== Small molecules identified in human whole saliva by reversed-phase LC-MS/MS ==

Whole saliva was collected from people at several times of day, from waking up to early evening, and analysed by untargeted C18 reversed-phase liquid chromatography with tandem mass spectrometry on an Orbitrap instrument. Compounds were named by matching their fragment spectra against reference libraries, so the list covers only molecules with good library matches. Saliva contains host secretions, breakdown products from oral bacteria, and traces of recently eaten food.

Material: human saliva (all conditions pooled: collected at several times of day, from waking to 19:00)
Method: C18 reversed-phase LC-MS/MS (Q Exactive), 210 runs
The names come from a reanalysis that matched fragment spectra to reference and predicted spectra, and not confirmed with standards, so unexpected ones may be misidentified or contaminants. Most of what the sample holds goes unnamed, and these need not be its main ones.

Tyrosyl-proline: seen in 168 of 210 runs; Thr-Phe: seen in 86 of 210 runs; Uric acid: seen in 67 of 210 runs; Gly-Tyr: seen in 65 of 210 runs; Valylproline: seen in 65 of 210 runs; Arginine: seen in 41 of 210 runs; N-Acetylphenylalanine: seen in 32 of 210 runs; Piperine: seen in 31 of 210 runs; N1-Acetylspermidine: seen in 30 of 210 runs; Urocanic acid: seen in 28 of 210 runs.
Hypaphorine: seen in 26 of 210 runs; N,N'-Diacetylputrescine: seen in 23 of 210 runs; Pantothenic acid: seen in 22 of 210 runs; N-Acetylputrescine: seen in 20 of 210 runs; Prolylarginine: seen in 20 of 210 runs; Indolelactic acid: seen in 17 of 210 runs; Asp-Phe: seen in 15 of 210 runs; gamma-Glutamylmethionine: seen in 15 of 210 runs; Histidine: seen in 15 of 210 runs; pyroGlu-Pro: seen in 14 of 210 runs.
N-Acetylneuraminic acid: seen in 13 of 210 runs; CAR 2:0: seen in 12 of 210 runs.

Short dipeptides, many containing proline or tyrosine, recur often, which fits protein breakdown by salivary and bacterial proteases. Acetylated polyamines such as N1-acetylspermidine and N-acetylputrescine, together with uric acid, urocanic acid and sialic acid, are known salivary constituents. Piperine from black pepper and hypaphorine from legumes such as peanuts and lentils most likely come from the diet. The counts give how many runs a compound was identified in, not how much of it was present.